Title: ZC262.2 (Uncharacterized protein ZC262.2), Caenorhabditis elegans

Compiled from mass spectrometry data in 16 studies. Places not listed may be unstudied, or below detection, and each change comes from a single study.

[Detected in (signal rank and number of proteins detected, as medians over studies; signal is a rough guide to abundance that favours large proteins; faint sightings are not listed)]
whole organism | no. 1800 of 4800 (4 studies, 1200 to 2200)
whole animal | no. 2100 of 4700 (2 studies)
gonad | no. 1600 of 2500 (1 study)
whole body | no. 2600 of 5200 (6 studies, 2000 to 4000)
young adult | no. 2600 of 5200 (2 studies, 2500 to 2700)
L4 larva | no. 2900 of 6000 (1 study)

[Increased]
1-day-old adult Caenorhabditis elegans wild-type worms; cisplatin (300 ug/ml, 6 h) vs untreated: 1.3-fold (n=4)

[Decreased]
whole adult Caenorhabditis elegans worms fed E. coli HT115; adult day 12 vs adult day 2, both control RNAi: 2.1-fold (n=5)

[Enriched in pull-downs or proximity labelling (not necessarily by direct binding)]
streptavidin pull-downs of biotinylated proteins from whole Caenorhabditis elegans animals; DAF-16::TurboID pull-down vs control line pull-down, wild-type background: 21-fold (n=3)
streptavidin pull-downs of biotinylated proteins from whole Caenorhabditis elegans animals; DAF-16::TurboID pull-down in daf-2(e1370) vs control line pull-down: 98-fold (n=3)

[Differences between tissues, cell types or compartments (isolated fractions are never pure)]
Caenorhabditis elegans; gonad vs intestine, tissue pooled from five worms: 12-fold higher (n=4)